Title: SPB 16:0;O2

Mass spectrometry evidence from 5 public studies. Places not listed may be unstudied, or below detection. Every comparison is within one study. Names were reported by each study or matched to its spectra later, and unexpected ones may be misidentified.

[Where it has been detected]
blood plasma (Homo sapiens) [1 study]
intestinal lumen (Homo sapiens) [1 study]
stool (Homo sapiens) [1 study]
feces (Mus musculus) [1 study]
blood plasma (Mus musculus) [1 study]
cultured cells (Veillonella parvula) [1 study]
feces (microbial community with Homo sapiens) [1 study]

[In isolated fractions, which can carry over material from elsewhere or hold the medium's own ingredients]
cultured cells, culture medium (Veillonella parvula) [1 study]